BT_1440 – SusC homolog, Bacteroides thetaiotaomicron [Q8A7T4]

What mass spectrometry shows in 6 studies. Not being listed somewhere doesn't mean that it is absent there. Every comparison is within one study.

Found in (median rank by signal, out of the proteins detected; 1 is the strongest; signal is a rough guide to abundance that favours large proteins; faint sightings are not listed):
- cultured cells [#540 of 1900 (4 studies, 470 to 960)]
- cultured cells (Bacteroides thetaiotaomicron with Agathobacter rectalis) [#1000 of 2000 (1 study)]

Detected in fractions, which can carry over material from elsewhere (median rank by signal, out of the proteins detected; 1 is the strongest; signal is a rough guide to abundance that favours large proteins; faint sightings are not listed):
- cultured cells, membranes [#250 of 3200 (1 study)]
- cultured cells, outer membrane vesicles [#130 of 760 (1 study)]

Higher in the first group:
- outer membrane vesicles from cultures of Bacteroides thetaiotaomicron VPI-5482; glucose-6-phosphate dehydrogenase (BT1221) deletion vs wild type: 10× (n=5)
- whole cells of Bacteroides thetaiotaomicron VPI-5482; BT1221 (G6PDH) deletion vs wild type: 3.5× (n=6)
- whole cells of Bacteroides thetaiotaomicron VPI-5482; rokA (glucokinase) deletion vs wild type: 3.5× (n=5)
- whole cells of Bacteroides thetaiotaomicron VPI-5482; rokA deletion in ppGpp0 background vs ppGpp0 alone: 2.2× (n=6)

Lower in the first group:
- Bacteroides thetaiotaomicron VPI-5482 cultures in minimal medium; mucin vs glucose as sole carbon source: 1.7× (n=3)
- Bacteroides thetaiotaomicron VPI-5482 cultures in minimal medium; soy protein vs glucose as sole carbon source: 1.6× (n=3)
- whole cells of Bacteroides thetaiotaomicron VPI-5482; ppGpp0 in rokA deletion vs rokA deletion alone: 1.5× (n=5)